Oryctolagus cuniculus RPS3 – Small ribosomal subunit protein uS3

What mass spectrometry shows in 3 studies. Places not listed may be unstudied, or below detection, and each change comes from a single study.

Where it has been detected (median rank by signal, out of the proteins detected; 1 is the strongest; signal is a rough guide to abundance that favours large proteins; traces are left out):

liver: no. 120 of 1100 (1 study)
liver (Oryctolagus cuniculus with Rabbit haemorrhagic disease virus): no. 130 of 1200 (1 study)
heart left ventricle: no. 420 of 4300 (1 study)

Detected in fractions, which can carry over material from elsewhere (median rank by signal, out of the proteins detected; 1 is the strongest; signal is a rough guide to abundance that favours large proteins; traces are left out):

brain, extracellular vesicles: no. 270 of 1600 (1 study)